C0PB44 (LL-diaminopimelate aminotransferase chloroplastic), Zea mays

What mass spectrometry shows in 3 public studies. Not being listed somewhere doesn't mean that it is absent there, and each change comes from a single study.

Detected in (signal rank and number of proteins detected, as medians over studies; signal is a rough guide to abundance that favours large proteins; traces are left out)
  root  no. 550 of 960 (1 study)

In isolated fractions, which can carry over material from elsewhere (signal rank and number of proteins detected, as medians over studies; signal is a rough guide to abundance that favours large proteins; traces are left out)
  leaf, depleted of abundant proteins  no. 250 of 2100 (1 study)
  root apoplast, apoplastic fluid  no. 260 of 1200 (1 study)